# Nucleoid-associated protein SAUSA300_0453 (SAUSA300_0453) in Staphylococcus aureus

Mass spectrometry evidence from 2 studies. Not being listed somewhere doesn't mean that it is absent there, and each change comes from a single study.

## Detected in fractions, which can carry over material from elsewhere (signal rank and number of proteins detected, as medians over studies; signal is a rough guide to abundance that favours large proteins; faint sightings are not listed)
* cultured cells, culture medium — rank 290 of 1400 (1 study)

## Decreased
* secreted proteins from Staphylococcus aureus USA300 LAC cultures grown in TSB; 6 h vs 3 h of growth: 2.5-fold (n=4)
* Staphylococcus aureus JE2 (MRSA) cultures grown on agar; growth on bovine serum vs growth on BHI: 3.3-fold (n=5)
* Staphylococcus aureus JE2 (MRSA) cultures grown on agar; growth in milk vs growth on BHI: 12-fold (n=5)
* Staphylococcus aureus JE2 (MRSA) cultures grown on agar; growth in milk vs growth on bovine serum: 3.5-fold (n=5)